ELKS/Rab6-interacting/CAST family member 1 (ERC1) in Homo sapiens (entries 1 to 248 of 746)

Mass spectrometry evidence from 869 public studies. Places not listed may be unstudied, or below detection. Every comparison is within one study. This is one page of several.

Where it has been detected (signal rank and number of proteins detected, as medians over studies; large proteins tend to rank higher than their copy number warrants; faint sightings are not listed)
- foreskin fibroblasts	rank 210 of 7200 (1 study)
- K029A cells	rank 230 of 6600 (1 study)
- mesangial cells	rank 250 of 6800 (1 study)
- cultured breast cell line	rank 300 of 6900 (1 study)
- iPSC-derived cortical neurons	rank 250 of 4600 (1 study)
- fibroblasts (Homo sapiens with Murine respirovirus)	rank 320 of 7300 (1 study)
- LM2 cells	rank 320 of 7400 (1 study)
- NCI-H929 cells	rank 360 of 8500 (1 study)
- NCM460 cells	rank 150 of 1300 (1 study)
- IMR-32 cells	rank 250 of 3200 (1 study)
- synovial membrane	rank 380 of 7000 (1 study)
- renal proximal tubular epithelial cells	rank 480 of 7500 (1 study)
- renal proximal tubular epithelial cells (Homo sapiens with BK polyomavirus)	rank 490 of 7500 (1 study)
- embryoid bodies	rank 510 of 7200 (1 study)
- urothelial cells	rank 550 of 7500 (1 study)
- urothelial cells (Homo sapiens with BK polyomavirus)	rank 560 of 7500 (1 study)
- kidney tubular epithelial cells	rank 640 of 9200 (1 study)
- NCI-H1568 cells	rank 610 of 7200 (1 study)
- NT2-D1 cells	rank 520 of 4800 (1 study)
- MEL202 R625G-DEG cells	rank 710 of 7900 (1 study)
- patient-derived glioblastoma cells	rank 510 of 4100 (1 study)
- osteosarcoma cells	rank 680 of 7100 (1 study)
- SNU-C5 cells (Homo sapiens with Escherichia coli)	rank 770 of 9100 (1 study)
- HFFF2 cells	rank 670 of 6700 (1 study)
- SNU-C5 cells	rank 750 of 8000 (1 study)
- cervical squamous cell carcinoma cells	rank 680 of 6300 (1 study)
- ovarian clear cell carcinoma cells	rank 690 of 6100 (1 study)
- osteoblasts	rank 740 of 7100 (1 study)
- A-498 cells	rank 760 of 7400 (1 study)
- iPSC-derived neural cells	rank 820 of 8300 (1 study)
- iPSC-derived retinal pigment epithelium	rank 780 of 7600 (1 study)
- colorectal cancer organoids	rank 720 of 6200 (1 study)
- BT-549 cells	rank 770 of 7000 (3 studies, 750 to 1500)
- AC16 cells (Homo sapiens with Severe acute respiratory syndrome coronavirus 2)	rank 610 of 4400 (1 study)
- fibroblasts	rank 770 of 6800 (5 studies, 320 to 2200)
- pleura	rank 700 of 5500 (1 study)
- KBM-7 cells	rank 820 of 7500 (1 study)
- BT-20 cells	rank 900 of 8100 (1 study)
- head and neck squamous cell carcinoma tumor	rank 960 of 9200 (1 study)
- HCA2 fibroblasts	rank 450 of 2000 (1 study)
- HFFF-TERT fibroblasts (Homo sapiens with Human betaherpesvirus 5)	rank 850 of 7000 (2 studies, 680 to 1000)
- Ishikawa cells	rank 840 of 6800 (1 study)
- giant cell tumor of bone cells	rank 880 of 7000 (1 study)
- A549-hACE2 cells (Homo sapiens with Severe acute respiratory syndrome coronavirus 2)	rank 860 of 6700 (1 study)
- valve interstitial cells	rank 920 of 7600 (1 study)
- cancer cell lines	rank 890 of 6900 (2 studies, 860 to 910)
- fibroblasts (Homo sapiens with human cytomegalovirus)	rank 860 of 6600 (1 study)
- iPSC-derived neuronal cells	rank 930 of 7600 (1 study)
- HFFF-TERT fibroblasts	rank 890 of 6900 (2 studies, 440 to 1300)
- Ewing sarcoma cells	rank 930 of 7300 (1 study)
- A549-hACE2 cells	rank 890 of 6700 (1 study)
- HFFF-TERT fibroblasts (Homo sapiens with Vaccinia virus)	rank 920 of 6900 (2 studies, 500 to 1300)
- iPSC-derived astrocytes (Homo sapiens with JC polyomavirus)	rank 960 of 7600 (1 study)
- articular chondrocytes	rank 940 of 7200 (1 study)
- TIG-3 cells	rank 910 of 6700 (1 study)
- retinal pigment epithelium	rank 970 of 7100 (1 study)
- pericytes (Homo sapiens with Severe acute respiratory syndrome coronavirus 2)	rank 940 of 6500 (1 study)
- JJN-3 cells	rank 1100 of 8400 (1 study)
- NALM-6 cells	rank 1100 of 8100 (1 study)
- 1321N1 cells	rank 1300 of 11000 (1 study)
- HFFF-TERT fibroblasts (Homo sapiens with human cytomegalovirus)	rank 940 of 5800 (1 study)
- HLE-B3 cells	rank 840 of 4600 (1 study)
- pericytes (Homo sapiens with Human immunodeficiency virus 1 with Severe acute respiratory syndrome coronavirus 2)	rank 1000 of 6500 (1 study)
- 1BR3-hTERT cells	rank 1100 of 7400 (1 study)
- hTERT RPE-1 cells	rank 1100 of 7100 (3 studies, 600 to 2100)
- midbrain organoids	rank 850 of 4400 (2 studies, 820 to 880)
- cortical organoids	rank 930 of 4900 (3 studies, 610 to 1700)
- hippocampal graft (Homo sapiens with Mus musculus)	rank 1200 of 7600 (1 study)
- Hs 578T cells	rank 1000 of 5600 (2 studies, 470 to 1600)
- ERα-CALUX cells	rank 930 of 4700 (1 study)
- prefrontal cortex	rank 1300 of 8500 (1 study)
- TT cells	rank 1200 of 8100 (1 study)
- OCI-Ly1 cells	rank 1200 of 7900 (1 study)
- cancer-associated fibroblasts	rank 1100 of 6700 (2 studies, 580 to 1700)
- ARPE-19 cells	rank 1100 of 6600 (2 studies, 400 to 1900)
- SK-MEL-28 cells	rank 1500 of 11000 (1 study)
- MCF7 and T47D cells	rank 1200 of 7400 (1 study)
- appendix	rank 640 of 2000 (1 study)
- endothelial colony forming cells	rank 1300 of 8300 (1 study)
- HaCaT cells (Homo sapiens with Human alphaherpesvirus 1)	rank 1100 of 5800 (1 study)
- GSC456 glioblastoma stem cells	rank 1200 of 7000 (1 study)
- bone marrow mesenchymal stem cells	rank 1100 of 5500 (2 studies, 690 to 1500)
- GP2d cells	rank 1200 of 6200 (1 study)
- TEX cells	rank 1200 of 6800 (1 study)
- HFFF2 cells (Homo sapiens with Human betaherpesvirus 5)	rank 1200 of 6800 (1 study)
- LX-2 cells	rank 1300 of 7300 (2 studies, 980 to 1600)
- CHME3 cells	rank 940 of 3800 (1 study)
- trophoblast stem cells	rank 1100 of 5200 (2 studies, 900 to 1300)
- OKF6/TERT1 cells	rank 1000 of 4100 (1 study)
- COR-L24 cells	rank 1400 of 8500 (1 study)
- bone marrow stromal stem cells	rank 960 of 3700 (1 study)
- NB1 cells	rank 1400 of 8300 (2 studies, 430 to 2400)
- synovial fibroblasts	rank 1000 of 4100 (2 studies, 460 to 1600)
- MDA-MB-231-LM2 cells	rank 1200 of 5600 (1 study)
- pericytes	rank 1300 of 6500 (1 study)
- mammary epithelial and breast cancer cell lines	rank 1100 of 4300 (1 study)
- KYSE-270 cells	rank 1500 of 8300 (1 study)
- SNU-423 cells	rank 1300 of 6600 (1 study)
- placenta barrier model	rank 1400 of 7000 (1 study)
- fibroblasts (Homo sapiens with Human betaherpesvirus 5)	rank 1400 of 6900 (1 study)
- Hep3B2.1-7 cells	rank 1400 of 6600 (1 study)
- luminal progenitor cells	rank 1300 of 5800 (1 study)
- epithelial cells	rank 910 of 2900 (1 study)
- bladder cancer cell lines	rank 1200 of 4900 (1 study)
- dermal lymphatic endothelial cells	rank 1200 of 4600 (1 study)
- skeletal muscle fibers	rank 780 of 2000 (3 studies, 490 to 1300)
- pancreatic neuroendocrine neoplasm	rank 1500 of 7000 (1 study)
- frontal cortex	rank 1300 of 5300 (2 studies, 1200 to 1400)
- LS1034 cells	rank 1600 of 7900 (1 study)
- MD55A3 cells	rank 1600 of 7700 (1 study)
- cortical neurons	rank 830 of 2200 (1 study)
- bronchial epithelial cells	rank 1300 of 5500 (1 study)
- U2OS cells	rank 1300 of 5200 (18 studies, middle half 980 to 1600)
- dermal microvascular endothelial cells	rank 1500 of 6700 (2 studies, 430 to 2500)
- heart left ventricle	rank 1300 of 5300 (2 studies, 1300 to 1400)
- iPSC-derived dopaminergic neurons	rank 1700 of 8800 (1 study)
- PANC-1 and stellate cell co-culture	rank 820 of 2000 (1 study)
- choroid plexus organoids	rank 1500 of 6300 (1 study)
- HCCLM3 cells	rank 1400 of 5800 (1 study)
- MNT-1 cells	rank 1400 of 5800 (2 studies, 850 to 2000)
- kidney tubulointerstitium	rank 1500 of 6800 (1 study)
- BeWo b30 cells	rank 1200 of 4000 (1 study)
- WM239A cells	rank 1600 of 7200 (1 study)
- UPMM3 cells	rank 1100 of 3200 (1 study)
- tumor	rank 1500 of 6200 (1 study)
- iPSC-derived midbrain progenitor cells	rank 1600 of 6700 (1 study)
- MIA PaCa-2 cells	rank 1500 of 6100 (9 studies, middle half 950 to 3000)
- mesenchymal stem cells	rank 1500 of 6300 (3 studies, 340 to 1900)
- GAMG cells	rank 1600 of 7000 (2 studies, 1500 to 1700)
- KMS-34 cells	rank 1300 of 4700 (1 study)
- U-87 MG cells	rank 1700 of 7400 (3 studies, 1600 to 3000)
- low-grade serous ovarian carcinoma cell lines	rank 1400 of 5500 (1 study)
- liver spheroids	rank 1500 of 5900 (1 study)
- medulloblastoma tumor	rank 1800 of 8300 (1 study)
- bronchial epithelial cells (Homo sapiens with Severe acute respiratory syndrome coronavirus 2)	rank 1500 of 5400 (1 study)
- BJ-5ta cells	rank 1600 of 6400 (1 study)
- H4 cells	rank 1400 of 5100 (1 study)
- lentoid bodies	rank 1900 of 8700 (1 study)
- SK-N-SH cells (Homo sapiens with Severe acute respiratory syndrome coronavirus 2)	rank 1400 of 4600 (1 study)
- cerebellum	rank 1200 of 3700 (5 studies, 980 to 1900)
- bronchial epithelial cells (Homo sapiens with Severe acute respiratory syndrome-related coronavirus)	rank 1500 of 5400 (1 study)
- hCMEC/D3 cells	rank 1500 of 5500 (2 studies, 1000 to 2000)
- KM12L4a cells	rank 1500 of 5600 (1 study)
- LS180 cells	rank 2200 of 11000 (1 study)
- T24 cells	rank 1600 of 5700 (3 studies, 340 to 2600)
- HK-2 cells (Homo sapiens with Severe acute respiratory syndrome coronavirus 2)	rank 1400 of 4300 (1 study)
- OVCAR-8 cells	rank 1700 of 6300 (2 studies, 390 to 2900)
- blood platelets	rank 1300 of 3700 (2 studies, 520 to 2000)
- right atrium	rank 1500 of 5200 (2 studies, 1100 to 1900)
- SNU-387 cells	rank 1700 of 6300 (2 studies, 660 to 2700)
- stem cell-derived cerebral organoids	rank 1600 of 5600 (1 study)
- cortical plate	rank 1100 of 2600 (1 study)
- Huh7 cells (Homo sapiens with MERS coronavirus)	rank 1800 of 6900 (1 study)
- A549 cells (Homo sapiens with Influenza A virus)	rank 1800 of 7100 (4 studies, 1500 to 2600)
- testis	rank 1600 of 5700 (1 study)
- induced neurons	rank 1700 of 5900 (5 studies, 590 to 2600)
- differentiated neural progenitor cells	rank 1700 of 5900 (1 study)
- Caco-2 cells	rank 1800 of 6800 (3 studies, 1600 to 2400)
- LPS141 cells	rank 2000 of 8200 (1 study)
- RC-K8 cells	rank 2000 of 7800 (1 study)
- kidney cortex	rank 1500 of 4600 (2 studies, 1200 to 1900)
- SaOS-2 cells	rank 1900 of 7000 (1 study)
- glioblastoma cells	rank 1900 of 7200 (3 studies, 1100 to 3400)
- BxPC-3 cells	rank 1300 of 3400 (2 studies)
- UPMM2 cells	rank 1200 of 3000 (1 study)
- Mast97 cells	rank 2100 of 8700 (1 study)
- liver sinusoidal endothelial cells	rank 1900 of 6800 (1 study)
- skull bone marrow	rank 1500 of 4300 (1 study)
- iPSC-derived neurons	rank 1900 of 6800 (6 studies, 1200 to 4000)
- HT-1080 cells	rank 2100 of 8500 (2 studies, 1500 to 2700)
- placental villi	rank 1300 of 3200 (1 study)
- cerebellar cortex	rank 880 of 1500 (1 study)
- placental villi (Homo sapiens with Zika virus)	rank 1300 of 3200 (1 study)
- dermal fibroblasts	rank 1700 of 5700 (9 studies, middle half 1500 to 2500)
- cerebral organoids	rank 1700 of 5700 (8 studies, middle half 1500 to 2400)
- trophectoderm stem cells	rank 1300 of 3000 (1 study)
- femoral artery	rank 1400 of 3600 (1 study)
- AC16 cells	rank 1900 of 6500 (2 studies, 1700 to 2100)
- metastatic pancreatic ductal adenocarcinoma tumor	rank 2000 of 7000 (1 study)
- pluripotent stem cell-derived neurons	rank 1500 of 4100 (1 study)
- KCNR cells	rank 2200 of 8700 (1 study)
- NCI-H23 cells	rank 1700 of 5400 (2 studies, 1000 to 2400)
- SW1990 cells	rank 2000 of 7000 (1 study)
- MDA-MB-231 cells	rank 1800 of 5600 (25 studies, middle half 1500 to 2200)
- hippocampus	rank 1600 of 4700 (2 studies, 1200 to 2100)
- pancreatic tumor	rank 2200 of 8200 (2 studies, 1500 to 2800)
- H1792 cells	rank 1300 of 2900 (1 study)
- left atrium	rank 1700 of 5300 (1 study)
- iPSC-derived cardiomyocytes	rank 1900 of 6100 (6 studies, 1300 to 4100)
- A1847 cells	rank 1600 of 4400 (1 study)
- medulloblastoma	rank 2100 of 7700 (2 studies, 1800 to 2500)
- SUM159PT cells	rank 1800 of 5600 (5 studies, 820 to 3200)
- A549 cells (Homo sapiens with Severe acute respiratory syndrome coronavirus 2)	rank 1900 of 6000 (2 studies, 1500 to 2300)
- SeAx cells	rank 1400 of 3500 (1 study)
- WI-38 cells	rank 1200 of 2500 (1 study)
- Ewing sarcoma xenograft tumors (Homo sapiens with Mus musculus)	rank 1800 of 5600 (1 study)
- proximal tubular epithelial cells	rank 2000 of 6400 (1 study)
- DAOY cells	rank 1900 of 5900 (2 studies, 1700 to 2100)
- MRC-5 cells	rank 1500 of 3500 (1 study)
- 293T cells (Homo sapiens with Severe acute respiratory syndrome coronavirus 2)	rank 2200 of 7600 (1 study)
- keratinocytes	rank 1600 of 4100 (4 studies, 1300 to 2500)
- 293T cells	rank 2200 of 7600 (1 study)
- RCC4 cells	rank 2000 of 6300 (1 study)
- QBI-293 cells	rank 2100 of 7000 (1 study)
- craniopharyngioma	rank 1800 of 5300 (1 study)
- HUVEC-CS cells	rank 2000 of 5900 (1 study)
- A549 cells (Homo sapiens with Influenza B virus)	rank 1900 of 5300 (1 study)
- SK-BR-3 cells	rank 1900 of 5700 (2 studies, 1200 to 2600)
- Ramos cells	rank 2100 of 6600 (3 studies, 1800 to 2200)
- RPTEC/TERT1 cells	rank 1600 of 4000 (1 study)
- SCaBER cells	rank 1900 of 5400 (1 study)
- pancreatic cancer cells	rank 2000 of 6300 (3 studies, 1800 to 2900)
- cultured cancer cells	rank 2400 of 8300 (1 study)
- OPM-2 cells	rank 2300 of 8100 (1 study)
- meibomian gland carcinoma cells	rank 1600 of 3800 (1 study)
- frontal lobe	rank 1400 of 2900 (1 study)
- A549 cells (Homo sapiens with Human adenovirus C serotype 5)	rank 2000 of 5600 (1 study)
- UM-UC-3 cells	rank 1700 of 4100 (2 studies, 1400 to 2000)
- NCI-H838 cells	rank 1500 of 3100 (1 study)
- A549 cells	rank 2100 of 6400 (24 studies, middle half 1300 to 3000)
- peripheral blood leukocytes	rank 1700 of 4100 (1 study)
- bone marrow mesenchymal stromal cells	rank 1800 of 4800 (2 studies, 1500 to 2200)
- Purkinje cells	rank 1500 of 3400 (1 study)
- coronary artery endothelial cells	rank 1800 of 4700 (3 studies, 1300 to 2500)
- HFF-1 cells (Homo sapiens with Human betaherpesvirus 5)	rank 1900 of 5100 (1 study)
- placenta	rank 1200 of 2100 (2 studies, 960 to 1500)
- MDA-MB-468 cells	rank 2200 of 6700 (3 studies, 2100 to 2200)
- CA1 region of hippocampus	rank 2000 of 5300 (1 study)
- colon	rank 1800 of 4600 (4 studies, 1000 to 2800)
- 451Lu cells	rank 1700 of 4000 (1 study)
- KGN cells	rank 1700 of 4100 (3 studies, 1700 to 2400)
- N/TERT keratinocytes	rank 1900 of 4700 (1 study)
- tumor pericytes	rank 2000 of 5600 (1 study)
- T47D cells	rank 2100 of 5700 (4 studies, 880 to 3600)
- myotubes	rank 1600 of 3700 (2 studies, 1200 to 2100)
- hepatic stellate cells	rank 2200 of 6400 (1 study)
- platelets	rank 1600 of 3500 (3 studies, 1300 to 2700)
- H1299 cells	rank 2300 of 7300 (3 studies, 1500 to 2900)
- HPNE cells	rank 1900 of 4900 (1 study)
- skin	rank 1900 of 4700 (5 studies, 1200 to 3200)
- SW480 and SW620 cells	rank 1700 of 3700 (1 study)
- endothelial cells	rank 1800 of 4300 (1 study)
- UPMD2 cells	rank 1500 of 3200 (1 study)
- olfactory neuroepithelial cells	rank 1500 of 2900 (1 study)
- iPSC-derived myoblasts	rank 2100 of 5700 (1 study)
- neurons	rank 2100 of 5800 (1 study)
- bone marrow plasma cells	rank 2000 of 4900 (2 studies, 1200 to 2700)
- D283 Med cells	rank 2700 of 9600 (1 study)